## Mus musculus Fibrinogen beta chain (Fgb) [Q8K0E8]

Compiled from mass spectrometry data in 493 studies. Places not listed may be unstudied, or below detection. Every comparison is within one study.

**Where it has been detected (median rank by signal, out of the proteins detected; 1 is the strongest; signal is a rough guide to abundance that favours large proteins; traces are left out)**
  cecal submucosal edema	#2 of 2100 (1 study)
  synovial fluid	#6 of 2000 (1 study)
  blood plasma (Mus musculus with Candida albicans)	#8 of 450 (1 study)
  blood plasma	#15 of 440 (19 studies, middle half 12 to 22)
  kidney abscess (Mus musculus with Staphylococcus aureus)	#52 of 2100 (1 study)
  abscess interface (Mus musculus with Staphylococcus aureus)	#55 of 2200 (1 study)
  ascites	#45 of 1500 (2 studies, 34 to 56)
  amniotic fluid	#30 of 530 (1 study)
  urinary catheter (Mus musculus with Enterococcus faecalis)	#17 of 140 (1 study)
  blood basophils	#97 of 3700 (1 study)
  afferent mesenteric lymph	#29 of 330 (1 study)
  kidney (Mus musculus with Mouse kidney parvovirus)	#85 of 2100 (1 study)
  back skin	#120 of 3600 (1 study)
  subcutaneous white adipose tissue	#160 of 6100 (3 studies, 150 to 210)
  gonadal white adipose tissue	#68 of 1000 (1 study)
  aortic arch	#91 of 1700 (3 studies, 48 to 550)
  adipose tissue	#190 of 6500 (1 study)
  efferent mesenteric lymph	#44 of 350 (1 study)
  peritoneal fluid	#30 of 160 (1 study)
  epididymal white adipose tissue	#180 of 4800 (5 studies, 130 to 280)
  thoracic aorta	#180 of 4400 (2 studies, 150 to 210)
  sciatic nerve	#220 of 5500 (6 studies, 83 to 380)
  diaphragm	#230 of 6100 (1 study)
  gonadal adipose tissue	#260 of 6400 (1 study)
  pancreatic ductal adenocarcinoma xenograft (Homo sapiens with Mus musculus)	#170 of 2800 (1 study)
  right atrium	#240 of 5500 (2 studies, 190 to 300)
  aorta	#180 of 2800 (6 studies, 56 to 920)
  spleen	#280 of 6100 (13 studies, middle half 170 to 660)
  kidney cortex	#160 of 1800 (1 study)
  bone marrow	#300 of 6200 (3 studies, 230 to 1000)
  ovary	#320 of 6900 (2 studies, 210 to 430)
  forepaw	#240 of 3500 (1 study)
  blood serum	#100 of 680 (4 studies, 11 to 540)
  bronchoalveolar lavage fluid	#110 of 690 (4 studies, 50 to 190)
  left atrium	#310 of 5300 (2 studies, 220 to 390)
  lung	#310 of 5000 (22 studies, middle half 160 to 540)
  neuroblastoma tumor	#400 of 8200 (2 studies, 350 to 450)
  lung tumor	#320 of 5000 (2 studies, 71 to 570)
  lineage-negative bone marrow cells	#310 of 4000 (1 study)
  subcutaneous adipose tissue	#390 of 6200 (2 studies, 200 to 590)
  visceral adipose tissue	#430 of 6300 (2 studies, 290 to 570)
  heart left ventricle	#290 of 2900 (7 studies, 170 to 550)
  left ventricle	#370 of 4700 (6 studies, 200 to 760)
  saliva	#290 of 2700 (1 study)
  heart infarct border zone	#300 of 2900 (1 study)
  heart	#320 of 3300 (39 studies, middle half 230 to 460)
  small mesenteric artery	#190 of 1100 (1 study)
  skin	#300 of 2600 (4 studies, 120 to 1700)
  right ventricle	#410 of 4800 (4 studies, 110 to 750)
  periodontal ligament	#140 of 500 (1 study)
  peripheral nerve	#330 of 2900 (1 study)
  muscle	#380 of 3500 (3 studies, 330 to 440)
  hepatocellular carcinoma tumor	#220 of 1100 (1 study)
  superior mesenteric artery	#330 of 2400 (1 study)
  urine	#250 of 1300 (2 studies, 150 to 350)
  paw skin	#580 of 6900 (2 studies, 500 to 660)
  back skin dermis	#320 of 1900 (1 study)
  thymus	#660 of 7900 (2 studies, 380 to 950)
  kidney	#550 of 5100 (26 studies, middle half 380 to 960)
  brown adipose tissue	#490 of 3800 (12 studies, middle half 310 to 620)
  liver	#540 of 4500 (97 studies, middle half 370 to 680)
  cerebrospinal fluid	#250 of 900 (8 studies, middle half 170 to 260)
  blood myeloid cells	#640 of 6000 (1 study)
  colon (Mus musculus with Citrobacter rodentium)	#610 of 4700 (1 study)
  extensor digitorum longus muscle	#530 of 3400 (2 studies, 490 to 580)
  glomerulus	#730 of 6100 (5 studies, 160 to 1800)
  soleus muscle	#620 of 4200 (7 studies, 460 to 1300)
  mammary xenograft tumor (Homo sapiens with Mus musculus)	#970 of 8100 (1 study)
  rectus femoris muscle	#560 of 2700 (1 study)
  flexor digitorum brevis muscle	#440 of 1700 (1 study)
  skeletal muscle	#630 of 3200 (16 studies, middle half 490 to 1000)
  tendon	#530 of 2300 (3 studies, 11 to 1000)
  hepatocytes	#810 of 5300 (4 studies, 200 to 1300)
  circle of Willis	#720 of 4000 (1 study)
  small intestine	#900 of 6000 (2 studies, 830 to 960)
  submandibular gland	#750 of 3900 (1 study)
  ear dermis	#540 of 2000 (1 study)
  alveolar macrophages	#770 of 4000 (1 study)
  testis	#890 of 5200 (9 studies, middle half 680 to 1200)
  dorsal root ganglion	#1100 of 7900 (3 studies, 760 to 2300)
  calvaria	#840 of 4600 (1 study)
  jejunum	#940 of 5400 (3 studies, 620 to 1800)
  pancreas	#1100 of 7000 (3 studies, 1000 to 1400)
  cecum	#850 of 4200 (1 study)
  cecal contents (microbial community with Mus musculus)	#560 of 1800 (1 study)
  embryo head	#1200 of 7400 (1 study)
  sublingual gland	#860 of 3900 (1 study)
  splenic red pulp macrophages	#1100 of 6400 (1 study)
  primary hepatocytes	#1000 of 4900 (2 studies, 800 to 1300)
  quadriceps muscle	#820 of 3100 (3 studies, 660 to 1500)
  cornea	#520 of 1100 (1 study)
  gastrocnemius muscle	#880 of 3100 (6 studies, 530 to 1700)
  ileum	#1100 of 3800 (2 studies, 410 to 1700)
  forearm bone	#1400 of 6400 (1 study)
  femur	#1100 of 3700 (2 studies, 790 to 1400)
  embryo	#1300 of 5700 (1 study)
  intestinal smooth muscle	#550 of 960 (1 study)
  large intestine	#1600 of 7300 (1 study)
  cochlea	#670 of 1300 (1 study)
  bone marrow inflammatory monocytes	#1500 of 6700 (1 study)
  colon epithelial cells	#1600 of 7300 (2 studies, 800 to 2400)
  middle cerebral artery	#620 of 1100 (1 study)
  intestinal crypt (Paneth cell-enriched)	#600 of 1000 (1 study)
  hypothalamus	#1600 of 6300 (5 studies, 1200 to 2600)
  prostate	#1100 of 3100 (2 studies, 620 to 1600)
  cerebral microvessels	#960 of 2300 (1 study)
  tibialis anterior muscle	#910 of 1900 (4 studies, 340 to 1000)
  colon	#1300 of 3700 (10 studies, middle half 610 to 1600)
  intestine	#1600 of 6000 (4 studies, 490 to 3400)
  pelvis	#1700 of 6100 (1 study)
  spinal cord	#1200 of 3400 (4 studies, 710 to 1700)
  kidney glomerulus	#2000 of 8800 (1 study)
  liver-recruited macrophages	#1500 of 4600 (1 study)
  stomach	#1900 of 7700 (3 studies, 630 to 2400)
  prefrontal cortex	#1700 of 5600 (4 studies, 590 to 2700)
  embryonic cerebral cortex	#1700 of 5300 (1 study)
  olfactory bulb	#1600 of 4800 (2 studies, 860 to 2400)
  triceps brachii muscle	#1100 of 2000 (1 study)
  brain	#1800 of 5400 (23 studies, middle half 1500 to 2200)
  proximal colon	#1900 of 5900 (1 study)
  posterior presomitic mesoderm	#2100 of 7400 (1 study)
  aortic root	#1200 of 2400 (1 study)
  cardiomyocytes	#1900 of 5800 (2 studies, 1100 to 2800)
  gonadal white adipocytes	#2200 of 7600 (1 study)
  cardiac outflow tract	#2100 of 6200 (1 study)
  intestinal crypts	#1600 of 3800 (2 studies, 850 to 2400)
  kidney tubules	#2100 of 6100 (2 studies, 1300 to 2800)
  thalamus	#2600 of 8800 (1 study)
  brain endothelial cells	#1700 of 3700 (2 studies, 1000 to 2300)
  brainstem	#1600 of 3300 (1 study)
  colon epithelium (Mus musculus with Citrobacter rodentium)	#2300 of 6300 (1 study)
  cerebellum	#2000 of 4500 (8 studies, middle half 1600 to 2300)
  distal colon	#2300 of 6000 (1 study)
  liver endothelial cells	#2000 of 4100 (1 study)
  glomeruli	#3100 of 9700 (1 study)
  cerebral cortex	#2600 of 6600 (9 studies, middle half 1800 to 2800)
  somites	#2900 of 7500 (1 study)
  bloodstream-form parasites (Trypanosoma brucei brucei with Mus musculus)	#2500 of 5300 (1 study)
  anterior presomitic mesoderm	#3000 of 7500 (1 study)
  head	#2700 of 5800 (1 study)
  hippocampal graft (Homo sapiens with Mus musculus)	#3100 of 7600 (1 study)
  muscle-tendon junction	#2100 of 3400 (1 study)
  nucleus accumbens	#2700 of 5400 (1 study)
  hippocampus	#2600 of 4900 (17 studies, middle half 2100 to 3000)
  microglia	#3300 of 7400 (3 studies, 2600 to 3600)
  cortex	#2500 of 4200 (1 study)
  neocortex	#2800 of 5100 (1 study)
  retina	#3400 of 7300 (3 studies, 3100 to 3700)
  striatum	#3100 of 5600 (4 studies, 2800 to 4200)
  spinal cord macrophages	#4100 of 8400 (1 study)
  intestinal epithelial cells	#4100 of 7300 (1 study)
  neural retina	#3900 of 6200 (2 studies, 3300 to 4600)
  lymph node T cells	#4200 of 7000 (1 study)

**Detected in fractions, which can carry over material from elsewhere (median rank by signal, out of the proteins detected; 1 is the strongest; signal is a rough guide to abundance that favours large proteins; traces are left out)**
  blood plasma, extracellular vesicles	#4 of 1500 (3 studies, 4 to 14)
  liver, extracellular matrix	#15 of 2800 (1 study)
  blood plasma, depleted of abundant proteins	#4 of 180 (1 study)
  HEp3 xenograft tumor, extracellular matrix (Homo sapiens with Mus musculus)	#8 of 180 (1 study)
  blood plasma, extracellular vesicles (Mus musculus with Homo sapiens with Plasmodium vivax)	#11 of 250 (1 study)
  liver, decellularized extracellular matrix	#7 of 87 (1 study)
  heart, decellularized extracellular matrix	#48 of 2600 (1 study)
  heart, amyloid fibrils	#22 of 310 (1 study)
  blood plasma, VLDL	#17 of 170 (1 study)
  placenta, extracellular vesicles	#53 of 1200 (1 study)
  lung, nuclear extract	#140 of 7400 (1 study)
  bronchoalveolar lavage fluid, extracellular vesicles	#31 of 330 (1 study)
  lung, integral membranes	#89 of 2200 (1 study)
  lung, soluble fraction	#100 of 1900 (1 study)
  spleen, amyloid fibrils	#23 of 77 (1 study)
  liver, post-nuclear supernatant	#180 of 3800 (1 study)
  lung, insoluble fraction	#140 of 2000 (1 study)
  heart left ventricle, soluble fraction	#230 of 3800 (1 study)
  brown adipose tissue, mitochondria	#290 of 4300 (1 study)
  heart, integral membranes	#170 of 1100 (1 study)
  blood serum, depleted of abundant proteins	#150 of 780 (3 studies, 68 to 220)
  prostate dorsolateral lobe, extracellular matrix	#200 of 1200 (1 study)
  heart, membranes	#430 of 4900 (1 study)
  liver, cytoplasm	#550 of 6600 (1 study)
  heart, mitochondria	#360 of 2500 (2 studies, 96 to 620)
  tail tendon, soluble fraction	#390 of 2600 (1 study)
  kidney, nuclear extract	#710 of 7200 (1 study)
  tail tendon, high salt/SDS extract	#300 of 1100 (1 study)
  liver, mitochondria	#440 of 2500 (2 studies, 380 to 510)
  adipocytes, extracellular vesicles	#380 of 1800 (1 study)
  liver, nuclear extract	#760 of 6500 (1 study)
  pancreas, soluble fraction	#730 of 4000 (1 study)
  spinal cord, insoluble fraction	#740 of 3800 (1 study)
  spleen, integral membranes	#560 of 2200 (1 study)
  urinary bladder, integral membranes	#550 of 1800 (1 study)
  liver, membranes	#760 of 3500 (1 study)
  kidney, extracted fraction	#630 of 2300 (1 study)
  lung, extracellular vesicles	#710 of 2600 (1 study)

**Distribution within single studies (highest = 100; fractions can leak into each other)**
  liver 100, kidney 98, brain 35
  lung 100, spleen 4
  liver 100, kidney 91, brain 26
  lung 100, subcutaneous white adipose tissue 76, heart 64, kidney 57, down to large intestine 7
  sciatic nerve 100, paw skin 52, dorsal root ganglion 45, dorsal spinal cord 11
  cerebellum 100, septum 94, tectum 79, olfactory bulb 77, down to striatum 38

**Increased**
  high-fat diet vs normal chow diet [aorta arch of adult male Ldlr-/- mice]: 3.7-fold (n=5)
  angiotensin II infusion vs saline [aorta segments of adult male Apoe-/- mice]: 3.8-fold (n=48)
  angiotensin II infusion vs saline [aorta segments of adult male Ldlr-/- mice]: 2.4-fold (n=48)
  high-fat diet vs regular chow diet, 6 months [aorta of Ldlr-deficient mice]: 1.7-fold (n=4)
  activated vs naive [primary B cells from mouse lymph nodes]: 4.2-fold (n=3)
  LPS and IL-4 (24 h) vs naive [CD19+ B cells sorted from lymph nodes of adult C57BL/6 mice]: 2-fold (n=3)
  anti-CD40 (40 h) vs naive [B cells purified from lymph nodes of adult C57BL/6 mice]: 3.3-fold (n=3)
  Candida albicans infection vs naive, in wild-type mice [blood plasma of C57BL/6J wild-type mice]: 16-fold (n=6)
  Candida albicans infection vs naive, in TCRα-deficient mice [blood plasma of TCRα-deficient mice]: 4.1-fold (n=6)
  yeast infection (72 h) vs naive, in wild-type mice [blood plasma of 8-week-old C57BL/6J wild-type mice]: 16-fold (n=6)
  yeast infection (72 h) vs naive, in TCRα-knockout mice [blood plasma of 8-week-old TCRα-knockout mice]: 4.1-fold (n=6)
  adenine-induced chronic kidney disease vs control diet, both vehicle-treated [tibial bone marrow of adult male C57BL/6JCrl mice]: 2-fold (n=5)
  carbon black (162 µg, day 1) vs vehicle control [bronchoalveolar lavage fluid of mice after intratracheal instillation]: 18-fold (n=3)
  LPS (48 h) vs unchallenged, wild type mice [bronchoalveolar lavage fluid of mice]: 3.2-fold
  LPS (48 h) vs unchallenged, mannose receptor knockout mice [bronchoalveolar lavage fluid of mice]: 3.4-fold
  unstable plaque vs healthy plaque-free artery [carotid artery and aortic vessel segments of ApoE-/- C57BL/6J mice on a high-fat diet after tandem stenosis surgery]: 8.9-fold (n=8)
  DSS-induced colitis vs healthy control [colon of adult C57BL/6 mice]: 2.4-fold (n=2)
  DSS colitis day 10 vs healthy [decellularized extracellular matrix of colon from mice]: 5.3-fold (n=5)
  wild-type C. rodentium-attached cells (6 dpi) vs uninfected [EpCAM+ colonic epithelial cells sorted from distal colon of C57BL/6 mice]: 3.5-fold (n=3)
  C. rodentium-attached vs non-attached cells, wild-type infection at 6 dpi [EpCAM+ colonic epithelial cells sorted from distal colon of C57BL/6 mice]: 3.1-fold (n=3)
  C. rodentium-attached vs non-attached cells, CRM12 infection at 6 dpi [EpCAM+ colonic epithelial cells sorted from distal colon of C57BL/6 mice]: 1.8-fold (n=3)
  lysolecithin lesion at 14 dpi vs no injection [corpus callosum of mice]: 2.5-fold (n=5)
  adenine-induced chronic kidney disease vs control diet, both vehicle-treated [tibial cortical bone of adult male C57BL/6JCrl mice with bone marrow removed]: 1.9-fold (n=5)
  treated vs untreated [distal colon of mice]: 7.8-fold (n=8)
  Hpb infection (day 14) vs naive, in mast cell ST2 cKO mice [duodenum of adult MCPT5Cre x ST2f/f mast cell ST2 conditional knockout mice]: 2.2-fold (n=4)
  microgravity vs artificial 1 g, both during spaceflight [femoral diaphysis of C57BL/6J mice flown on the International Space Station]: 2.6-fold (n=5)
  RDEB vs wild type, 3-4 weeks old [forepaws of mice]: 3.4-fold (n=3)
  7 weeks vs 5 weeks after Schistosoma mansoni infection [paraffin-embedded ileum of female C57BL/6 mice]: quantified only in week 7 infected (n=3)
  unilateral ureteral obstruction vs sham operation [kidney of adult mice]: 3.9-fold (n=5)
  sepsis-associated acute kidney injury vs sepsis without kidney injury, both 24 h after LPS [kidney of adult male C57BL/6 mice]: 1.9-fold (n=6)
  ischemia-reperfusion injury vs sham, both on control diet [kidney of male mice]: 3.1-fold (n=3)
  ischemia-reperfusion injury vs sham, both on methionine-deprived diet [kidney of male mice]: 3.3-fold (n=3)
  chronic hypoxia added to high-fat diet and L-NAME vs high-fat diet and L-NAME alone [left ventricle of adult mice]: 2.2-fold (n=5)
  DEN-induced tumor vs saline-treated liver [mitochondria isolated from liver of adult C3H/HeJ mice]: 4.2-fold (n=8)
  DEN-induced tumor vs nontumor tissue of DEN-treated mice [mitochondria isolated from liver of adult C3H/HeJ mice]: 3.4-fold (n=9)
  Apc/Smad4 intestinal cancer cachexia vs wild-type littermates, females [liver of C57BL/6N-background mice]: 1.9-fold (n=2)
  Apc/Smad4 intestinal cancer cachexia vs wild-type littermates, males [liver of C57BL/6N-background mice]: 2-fold (n=2)
  SEKI melanoma xenograft cachexia vs tumour-free controls, females [liver of BALB/c nude mice]: 2.9-fold (n=2)
  SEKI melanoma xenograft cachexia vs tumour-free controls, males [liver of BALB/c nude mice]: 2.4-fold (n=2)
  MYC-driven hepatocellular carcinoma (MYC on) vs normal liver (MYC off) [liver of LAP-tTA/tetO-MYC mice]: 5.8-fold (n=9)
  HPRT1 DsiRNA lipid nanoparticles vs no lipid nanoparticles, wild type [liver of mice]: 2.1-fold (n=3)
  hepatocyte Tsc1 knockout with RagA GTP vs wild type [livers of adult female mice after 24 h fasting]: 1.4-fold (n=4)
  advanced NASH (fibrotic) vs normal [liver of mice]: 2.3-fold (n=8)
  old (19-21 months) vs young adult (3-4 months) [liver of mice]: 1.6-fold (n=5)
  p62 T352A knock-in vs p62 wild type, both with hepatocyte Atg7 knockout [cytoplasmic fraction of livers from 3-month-old C57BL/6 mice]: 1.8-fold
  C26 tumour-bearing cachexia vs PBS control, both vehicle-treated [liver of adult male CD2F1 mice]: 3.9-fold (n=4)
  H5N1 NS1 mutant (4 d) vs mock [lungs of 22-week-old C57BL/6J mice]: 4.7-fold (n=3)
  LPS vs saline control [lung of adult male C57BL/6 mice]: 1.7-fold (n=3)
  LPS plus insulin vs saline control [lung of adult male C57BL/6 mice]: 2.3-fold (n=3)
  bleomycin vs saline, in Vcan heterozygous mice [lung tissue of mice]: 16-fold (n=3)
  cerulein-induced acute pancreatitis vs sham [pancreas of mice]: 5-fold (n=6)
  treated vs untreated [proximal colon of mice]: 7.6-fold (n=8)
  Pkp2 conditional knockout vs control [right ventricle of mice]: 1.6-fold (n=5)
  C26 cancer cachexia vs saline-injected control [myofibrillar fraction of gastrocnemius muscle of male CD2F1 mice]: 13-fold (n=6)
  skin incision vs sham [skin of mice]: 19-fold (n=3)
  imiquimod with vehicle gel vs vehicle gel only [back skin of adult mice]: 2.9-fold (n=6)
  4 weeks vs 1 week of age [spleen of C57BL/6J mice]: 2.7-fold (n=10)
  smooth muscle-specific LRP1 knockout vs wild type [superior mesenteric artery of 14-week-old mice]: 3.7-fold (n=4)
  corneal abrasion (18 h) vs basal, in Pax6+/- mutant mice [tears of adult female mice]: quantified only in Female mutant abraded (n=5)
  human aromatase overexpression (AROM+) vs wild type [testis of 11-month-old male mice]: 3.4-fold (n=3)

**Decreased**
  obese vs lean mice, SEC-isolated AdEVs [adipocyte-derived extracellular vesicles from epididymal white adipose tissue of male C57BL/6J mice, isolated by size-exclusion chromatography]: 2.7-fold (n=4)
  anti-IgM + anti-CD40 + IL-4 (40 h) vs naive [B cells purified from lymph nodes of adult C57BL/6 mice]: 3.3-fold (n=3)
  FOXK1 overexpression vs empty vector, both activated with CD3/CD28 for 24 h [primary CD4+ T cells from mice transduced with a Foxk1 vector vs primary CD4+ T cells from mice transduced with an empty vector]: 1.8-fold (n=4)
  germ-free vs conventional microbiota [cecum of adult female C57BL/6J mice]: 2.3-fold (n=7)
  Pex2 knockout vs control [cerebral cortex of 10-day-old mice]: 1.7-fold (n=5)
  Ssbp1 knockout vs control [ultrapure mitochondria isolated from hearts of 17-week-old mice]: 2.4-fold (n=5)
  Rbm20 P635L knock-in vs wild type [NP-40 soluble fraction of left ventricles of 14-17 week old mice]: 1.5-fold (n=6)
  Rbm20 R636Q knock-in vs wild type [NP-40 soluble fraction of left ventricles of 14-17 week old mice]: 1.5-fold (n=6)
  Coxiella burnetii infection vs uninfected [extracellular vesicles from J774 mouse macrophage cultures]: 1.6-fold
  4 weeks vs 1 week of age [kidney of C57BL/6J mice]: 1.5-fold (n=10)
  Slc6a6 (TauT) knockout vs wild type [Lin-negative leukemia stem cells sorted from spleens of leukemic mice]: 1.9-fold (n=5)
  CGI-58 ASO vs control ASO, both on CDAHFD [liver of mice fed a choline-deficient, L-amino acid-defined, high-fat diet]: 1.6-fold (n=6)
  IMT vs vehicle, both on a chow diet [ultrapure mitochondria isolated from liver of adult male C57BL/6N mice on a chow diet]: 1.5-fold (n=3)
  4 weeks vs 1 week of age [liver of C57BL/6J mice]: 1.5-fold (n=10)
  hepatocyte Tsc1 knockout vs wild type [livers of adult female mice after 24 h fasting]: 1.3-fold (n=4)
  liver-specific Lonp1 knockout vs wild type [liver of mice]: 1.8-fold (n=3)
  hepatocyte-specific Atg7 knockout vs control [cytoplasmic fraction of livers from 3-month-old C57BL/6 mice]: 2-fold
  partial hepatectomy vs control [liver of mice]: 1.8-fold (n=7)
  Ndufs4 knockout vs non-targeting control [allograft tumors of mouse melanoma cells grown in C57BL/6 mice]: 2.2-fold (n=4)
  zileuton vs vehicle gel, both with imiquimod [back skin of adult mice]: 2.2-fold (n=6)
  cligosiban vs vehicle gel, both with imiquimod [back skin of adult mice]: 1.8-fold (n=6)
  anti-IL-17RA antibody vs vehicle gel, both with imiquimod [back skin of adult mice]: 2.3-fold (n=6)
  cold (5 °C) vs thermoneutral (30 °C), 3 weeks [subcutaneous white adipose tissue of male C57BL/6J mice]: 1.7-fold (n=5)
  oim/oim vs wild type, C57BL/6J background [tail tendon of 18-week-old female C57BL/6J mice, high-salt and SDS extract fraction]: 2.6-fold (n=3)

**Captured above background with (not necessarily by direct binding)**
  membrane-tethered TurboID vs control AAV [streptavidin pull-downs of blood plasma from mice with hepatocyte-targeted AAV-TBG TurboID]: 2.9-fold (n=3)
  B2 SINE 5' fragment RNA pull-down vs biotin-only pull-down [sciatic nerve axoplasm of mice, pulled down with biotinylated RNA]: 4.7-fold (n=3)
  B2 SINE 3' fragment RNA pull-down vs biotin-only pull-down [sciatic nerve axoplasm of mice, pulled down with biotinylated RNA]: 3.2-fold (n=3)

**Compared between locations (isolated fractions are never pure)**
  abscess interface vs cortex, 10 days post infection [Mus musculus]: 6.1-fold higher (n=2)
  cerebellum vs frontal cortex [Mus musculus]: 1.6-fold higher (n=8)
  dorsal spinal cord vs dorsal root ganglia [Mus musculus]: 3.9-fold lower (n=6)
  kidney vs brain [Mus musculus]: 2.7-fold higher (n=2)
  kidney vs brain [Mus musculus]: 3.4-fold higher (n=2)
  kidney vs liver, ZT10 [Mus musculus nuclear extract]: 2.3-fold lower (n=3)
  abscess vs cortex, 4 days post infection [Mus musculus]: 2.8-fold higher (n=3)
  abscess vs cortex, 10 days post infection [Mus musculus]: 6-fold higher (n=2)
  lobule layer 8 vs lobule layer 1 [hepatocytes sorted by CD73 and E-cadherin from mouse liver]: 1.5-fold higher (n=5)
  liver vs brain [Mus musculus]: 2.8-fold higher (n=2)
  liver vs brain [Mus musculus]: 3.7-fold higher (n=2)
  lung vs liver [Mus musculus membranes]: 1.6-fold higher (n=3)
  lung vs liver, ZT7 [Mus musculus nuclear extract]: 4.6-fold higher (n=3)
  lung vs liver, ZT10 [Mus musculus nuclear extract]: 5.8-fold higher (n=3)
  epithelial cell-enriched fraction vs whole jejunum tissue [Mus musculus]: 3.7-fold lower (n=9)
  tendon vs muscle-tendon junction [soleus muscle of mice, dissected into parts]: 3.8-fold higher (n=4)